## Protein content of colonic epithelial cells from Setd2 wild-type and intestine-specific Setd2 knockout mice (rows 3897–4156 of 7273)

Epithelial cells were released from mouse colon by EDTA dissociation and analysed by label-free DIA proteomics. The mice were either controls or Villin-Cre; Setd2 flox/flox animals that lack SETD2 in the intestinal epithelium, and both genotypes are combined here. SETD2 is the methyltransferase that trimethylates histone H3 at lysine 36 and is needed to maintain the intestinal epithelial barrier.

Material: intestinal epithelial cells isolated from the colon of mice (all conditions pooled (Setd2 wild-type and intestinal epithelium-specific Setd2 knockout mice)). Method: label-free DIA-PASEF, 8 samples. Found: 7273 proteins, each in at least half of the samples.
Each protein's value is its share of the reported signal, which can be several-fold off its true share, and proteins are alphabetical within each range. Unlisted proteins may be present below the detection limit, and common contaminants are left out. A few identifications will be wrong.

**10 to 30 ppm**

| gene | description |
| --- | --- |
| Aip | AH receptor-interacting protein |
| Akt1 | RAC-alpha serine/threonine-protein kinase |
| Aldh3b2 | Aldehyde dehydrogenase family 3 member B2 |
| Aldoc | Fructose-bisphosphate aldolase C |
| Ambp | Protein AMBP |
| Ankle2 | Ankyrin repeat and LEM domain-containing protein 2 |
| Anxa13 | Annexin A13 |
| Ap5b1 | AP-5 complex subunit beta-1 |
| Apc2 | Adenomatous polyposis coli protein 2 |
| Apob | Apolipoprotein B-100 |
| Aqp1 | Aquaporin-1 |
| Arfrp1 | ADP-ribosylation factor-related protein 1 |
| Arhgdib | Rho GDP-dissociation inhibitor 2 |
| Arhgef12 | Rho guanine nucleotide exchange factor 12 |
| Arid1b | AT-rich interactive domain-containing protein 1B |
| Atp11b | Phospholipid-transporting ATPase IF |
| Atp2a1 | Sarcoplasmic/endoplasmic reticulum calcium ATPase 1 |
| Atp6v1c1 | V-type proton ATPase subunit C 1 |
| Atp7a | Copper-transporting ATPase 1 |
| Avl9 | Late secretory pathway protein AVL9 homolog |
| B3gnt6 | Acetylgalactosaminyl-O-glycosyl-glycoprotein beta-1,3-N-acetylglucosaminyltransferase |
| Bad | Bcl2-associated agonist of cell death |
| Bfar | Bifunctional apoptosis regulator |
| Bola2 | BolA-like protein 2 |
| Bst2 | Bone marrow stromal antigen 2 |
| Btf3l4 | Transcription factor BTF3 homolog 4 |
| Btnl6 | Butyrophilin-like 6 |
| C2cd5 | C2 domain-containing protein 5 |
| Card10 | Caspase recruitment domain-containing protein 10 |
| Carmil1 | F-actin-uncapping protein LRRC16A |
| Ccdc12 | Coiled-coil domain-containing protein 12 |
| Ccdc9 | Coiled-coil domain-containing protein 9 |
| Cela1 | Chymotrypsin-like elastase family member 1 |
| Cenpb | Major centromere autoantigen B |
| Cfap20 | Cilia- and flagella-associated protein 20 |
| Cfl2 | Cofilin-2 |
| Cggbp1 | CGG triplet repeat-binding protein 1 |
| Chchd10 | Coiled-coil-helix-coiled-coil-helix domain containing 10 |
| Chchd6 | MICOS complex subunit Mic25 |
| Chlsn | Cholesin |
| Ciao1 | Probable cytosolic iron-sulfur protein assembly protein CIAO1 |
| Cirbp | Cold-inducible RNA-binding protein |
| Cnn2 | Calponin-2 |
| Cnn3 | Calponin-3 |
| Cnpy3 | Protein canopy homolog 3 |
| Cops7a | COP9 signalosome complex subunit 7a |
| Coq8b | Atypical kinase COQ8B, mitochondrial |
| Cryzl2 | Quinone oxidoreductase-like protein 2 |
| Ctdnep1 | CTD nuclear envelope phosphatase 1 |
| Ctsl | Procathepsin L |
| Cttnbp2nl | CTTNBP2 N-terminal-like protein |
| Cubn | Cubilin |
| Cwf19l1 | CWF19-like protein 1 |
| Cyp2d22 | Cytochrome P450 |
| Dcaf8 | DDB1- and CUL4-associated factor 8 |
| Ddx54 | ATP-dependent RNA helicase DDX54 |
| Dhx32 | Putative pre-mRNA-splicing factor ATP-dependent RNA helicase DHX32 |
| Dhx35 | Probable ATP-dependent RNA helicase DHX35 |
| Dlg3 | Disks large homolog 3 |
| Dnttip2 | Deoxynucleotidyltransferase terminal-interacting protein 2 |
| Dock6 | Dedicator of cytokinesis protein 6 |
| Dop1b | Protein DOP1B |
| Dpyd | Dihydropyrimidine dehydrogenase [NADP(+)] |
| Egfr | Epidermal growth factor receptor |
| Ehbp1l1 | EH domain-binding protein 1-like protein 1 |
| Eif2d | Eukaryotic translation initiation factor 2D |
| Epb41l5 | Band 4.1-like protein 5 |
| Ephb4 | Ephrin type-B receptor 4 |
| Eral1 | GTPase Era, mitochondrial |
| Espn | Espin |
| Exoc7 | Exocyst complex component 7 |
| Exosc10 | Exosome complex component 10 |
| Fam91a1 | Protein FAM91A1 |
| Fars2 | Phenylalanine--tRNA ligase, mitochondrial |
| Fer1l6 |  |
| Fgb | Fibrinogen beta chain |
| Fgfr1op2 | FGFR1 oncogene partner 2 homolog |
| Fmo4 | Dimethylaniline monooxygenase [N-oxide-forming] 4 |
| Fnta | Protein farnesyltransferase/geranylgeranyltransferase type-1 subunit alpha |
| Foxred1 | FAD-dependent oxidoreductase domain-containing protein 1 |
| Fryl | FRY like transcription coactivator |
| Gapvd1 | GTPase-activating protein and VPS9 domain-containing protein 1 |
| Gatc | Glutamyl-tRNA(Gln) amidotransferase subunit C, mitochondrial |
| Ggact | Gamma-glutamylaminecyclotransferase |
| Gipc1 | PDZ domain-containing protein GIPC1 |
| Git1 | ARF GTPase-activating protein GIT1 |
| Glmp | Glycosylated lysosomal membrane protein |
| Gm55359 | Predicted gene, 55359 |
| Gnpat | Dihydroxyacetone phosphate acyltransferase |
| Gnpda1 | Glucosamine-6-phosphate deaminase 1 |
| Gpat3 | Glycerol-3-phosphate acyltransferase 3 |
| Gtpbp10 | GTP-binding protein 10 |
| Gys1 | Glycogen [starch] synthase, muscle |
| Hdgfl2 | Hepatoma-derived growth factor-related protein 2 |
| Hdhd2 | Haloacid dehalogenase-like hydrolase domain-containing protein 2 |
| Hgsnat | Heparan-alpha-glucosaminide N-acetyltransferase |
| Htatsf1 | 17S U2 SnRNP complex component HTATSF1 |
| Ighv1-81 | Immunoglobulin heavy variable 1-81 |
| Ighv5-17 | Immunoglobulin heavy variable 5-17 |
| Inpp5f | Phosphatidylinositide phosphatase SAC2 |
| Irf3 | Interferon regulatory factor 3 |
| Jmjd6 | Bifunctional arginine demethylase and lysyl-hydroxylase JMJD6 |
| Kank1 | KN motif and ankyrin repeat domains 1 |
| Kpna3 | Importin subunit alpha-4 |
| Lgr4 | Leucine-rich repeat-containing G-protein coupled receptor 4 |
| Lig3 | DNA ligase 3 |
| Lrrc19 | Leucine-rich repeat-containing protein 19 |
| Lrrc40 | Leucine-rich repeat-containing protein 40 |
| Lrrc8e | Volume-regulated anion channel subunit LRRC8E |
| Ltf | Lactotransferrin |
| Lyz2 | Lysozyme C-2 |
| Lzic | Protein LZIC |
| Mansc1 | MANSC domain-containing protein 1 |
| Map1s | Microtubule-associated protein 1S |
| Map2k6 | Dual specificity mitogen-activated protein kinase kinase 6 |
| Mapkapk3 | MAP kinase-activated protein kinase 3 |
| Mars2 | Methionine--tRNA ligase, mitochondrial |
| Mecp2 | Methyl-CpG-binding protein 2 |
| Med1 | Mediator of RNA polymerase II transcription subunit 1 |
| Mical2 | [F-actin]-monooxygenase MICAL2 |
| Mief1 | Mitochondrial dynamics protein MID51 |
| Mien1 | Migration and invasion enhancer 1 |
| Miga2 | Mitoguardin 2 |
| Minpp1 | Multiple inositol polyphosphate phosphatase 1 |
| Mlf2 | Myeloid leukemia factor 2 |
| Mmp14 | Matrix metalloproteinase-14 |
| Mocos | Molybdenum cofactor sulfurase |
| Morc3 | MORC family CW-type zinc finger protein 3 |
| Mrpl33 | Large ribosomal subunit protein bL33m |
| Mrps10 | Small ribosomal subunit protein uS10m |
| Mrps18c | Small ribosomal subunit protein bS18m |
| Msn | Moesin |
| Mst1r | Macrophage-stimulating protein receptor |
| Mtmr6 | Phosphatidylinositol-3,5-bisphosphate 3-phosphatase MTMR6 |
| Nanp | N-acylneuraminate-9-phosphatase |
| Ndfip2 | NEDD4 family-interacting protein 2 |
| Ndufaf5 | Arginine-hydroxylase NDUFAF5, mitochondrial |
| Ndufaf8 | NADH dehydrogenase [ubiquinone] 1 alpha subcomplex assembly factor 8 |
| Nipbl | Nipped-B-like protein |
| Nle1 | Notchless protein homolog 1 |
| Nol11 | Nucleolar protein 11 |
| Nol7 | U3 small nucleolar RNA-associated protein NOL7 |
| Nos2 | Nitric oxide synthase, inducible |
| Npepl1 | Probable aminopeptidase NPEPL1 |
| Nrf1 | Nuclear respiratory factor 1 |
| Nup42 | Nucleoporin NUP42 |
| Nxpe2 | NXPE family member 2 |
| Ormdl1 | ORM1-like protein 1 |
| Otud4 | OTU domain-containing protein 4 |
| Papola | Poly(A) polymerase alpha |
| Pard6b | Partitioning defective 6 homolog beta |
| Pars2 | Probable proline--tRNA ligase, mitochondrial |
| Pck1 | Phosphoenolpyruvate carboxykinase, cytosolic [GTP] |
| Pcnp | PEST proteolytic signal-containing nuclear protein |
| Pde9a | High affinity cGMP-specific 3',5'-cyclic phosphodiesterase 9A |
| Pfdn4 | Prefoldin subunit 4 |
| Pfdn5 | Prefoldin subunit 5 |
| Phf14 | PHD finger protein 14 |
| Pip4k2c | Phosphatidylinositol 5-phosphate 4-kinase type-2 gamma |
| Pkn1 | Serine/threonine-protein kinase N1 |
| Plekha2 | Pleckstrin homology domain-containing family A member 2 |
| Pmvk | Phosphomevalonate kinase |
| Pogz | Pogo transposable element with ZNF domain |
| Pold2 | DNA polymerase delta subunit 2 |
| Pop1 | Processing of 1, ribonuclease P/MRP family, (S. cerevisiae) |
| Ppl | Periplakin |
| Ppp1r11 | E3 ubiquitin-protein ligase PPP1R11 |
| Ppp1r14a | Protein phosphatase 1 regulatory subunit 14A |
| Psmf1 | Proteasome inhibitor PI31 subunit |
| Ptk2 | Focal adhesion kinase 1 |
| Ptpn23 | Tyrosine-protein phosphatase non-receptor type 23 |
| Pts | 6-pyruvoyl tetrahydrobiopterin synthase |
| Pwp2 | Periodic tryptophan protein 2 homolog |
| Pxmp4 | Peroxisomal membrane protein 4 |
| Pxn | Paxillin |
| Pyroxd2 | Pyridine nucleotide-disulfide oxidoreductase domain-containing protein 2 |
| Q8VE95 | UPF0598 protein C8orf82 homolog |
| Q9D7E4 | UPF0449 protein C19orf25 homolog |
| Rab3gap1 | Rab3 GTPase-activating protein catalytic subunit |
| Rabggta | Geranylgeranyl transferase type-2 subunit alpha |
| Rasa4 | Ras GTPase-activating protein 4 |
| Rbm26 | RNA-binding protein 26 |
| Rbms1 | RNA-binding motif, single-stranded-interacting protein 1 |
| Rflnb | Refilin-B |
| Rhpn2 | Rhophilin-2 |
| Rif1 | Telomere-associated protein RIF1 |
| Ripk1 | Receptor-interacting serine/threonine-protein kinase 1 |
| Rmdn2 | Regulator of microtubule dynamics protein 2 |
| Rnase4 | Ribonuclease 4 |
| Rnf20 | E3 ubiquitin-protein ligase BRE1A |
| Rngtt | mRNA-capping enzyme |
| Rpap1 | RNA polymerase II-associated protein 1 |
| Rpe | Ribulose-phosphate 3-epimerase |
| Rptor | Regulatory-associated protein of mTOR |
| Rrp7a | Ribosomal RNA-processing protein 7 homolog A |
| Sar1a | Small COPII coat GTPase SAR1A |
| Scamp3 | Secretory carrier-associated membrane protein 3 |
| Sct | Secretin |
| Scyl2 | SCY1-like protein 2 |
| Serinc2 | Serine incorporator 2 |
| Skic2 | Superkiller complex protein 2 |
| Slc11a2 | Natural resistance-associated macrophage protein 2 |
| Slc12a6 | Solute carrier family 12 member 6 |
| Slc25a17 | Peroxisomal membrane protein PMP34 |
| Slc25a51 | Mitochondrial nicotinamide adenine dinucleotide transporter SLC25A51 |
| Slc27a1 | Long-chain fatty acid transport protein 1 |
| Slc29a1 | Equilibrative nucleoside transporter 1 |
| Slc37a1 | Glucose-6-phosphate exchanger SLC37A1 |
| Slc50a1 | Sugar transporter SWEET1 |
| Smad4 | Mothers against decapentaplegic homolog 4 |
| Snx17 | Sorting nexin-17 |
| Sorl1 | Sortilin-related receptor |
| Sp100 | Nuclear autoantigen Sp-100 |
| Specc1 | Cytospin-B |
| Sqstm1 | Sequestosome-1 |
| Srp19 | Signal recognition particle 19 kDa protein |
| Srpk1 | SRSF protein kinase 1 |
| Stam2 | Signal transducing adapter molecule 2 |
| Strbp | Spermatid perinuclear RNA-binding protein |
| Sumf1 | Formylglycine-generating enzyme |
| Synpo | Synaptopodin |
| Taf6 | Transcription initiation factor TFIID subunit 6 |
| Tbc1d17 | TBC1 domain family member 17 |
| Tbl1x | F-box-like/WD repeat-containing protein TBL1X |
| Tkfc | Triokinase/FMN cyclase |
| Tln2 | Talin-2 |
| Tmc4 | Voltage-gated chloride channel TMC4 |
| Tmem131 | Transmembrane protein 131 |
| Tmem147 | BOS complex subunit TMEM147 |
| Tmem230 | Transmembrane protein 230 |
| Tmem41a | Transmembrane protein 41A |
| Tmem97 | Sigma intracellular receptor 2 |
| Tns3 | Tensin-3 |
| Tpcn1 | Two pore calcium channel protein 1 |
| Trappc13 | Trafficking protein particle complex subunit 13 |
| Trappc2l | Trafficking protein particle complex subunit 2-like protein |
| Trex1 | Three-prime repair exonuclease 1 |
| Trnt1 | CCA tRNA nucleotidyltransferase 1, mitochondrial |
| Tsnax | Translin-associated protein X |
| Tsr1 | Pre-rRNA-processing protein TSR1 homolog |
| Ubap2 | Ubiquitin-associated protein 2 |
| Ube2e3/Ube2e2 | Ubiquitin-conjugating enzyme E2 E3 |
| Ube4a | Ubiquitin conjugation factor E4 A |
| Ubl3 | Ubiquitin-like protein 3 |
| Ubl4a | Ubiquitin-like protein 4A |
| Uhrf1 | E3 ubiquitin-protein ligase UHRF1 |
| Utp15 | U3 small nucleolar RNA-associated protein 15 homolog |
| Utrn | Utrophin |
| Vac14 | Protein VAC14 homolog |
| Vcpip1 | Deubiquitinating protein VCPIP1 |
| Vps26b | Vacuolar protein sorting-associated protein 26B |
| Vrk2 | Serine/threonine-protein kinase VRK2 |
| Washc5 | WASH complex subunit 5 |
| Wdr46 | WD repeat-containing protein 46 |
| Wiz | Protein Wiz |
| Xrcc6 | X-ray repair cross-complementing protein 6 |
| Yif1a | Protein YIF1A |
| Zc3h11a | Zinc finger CCCH domain-containing protein 11A |
| Zc3h13 | Zinc finger CCCH domain-containing protein 13 |
| Znf622 | Cytoplasmic 60S subunit biogenesis factor ZNF622 |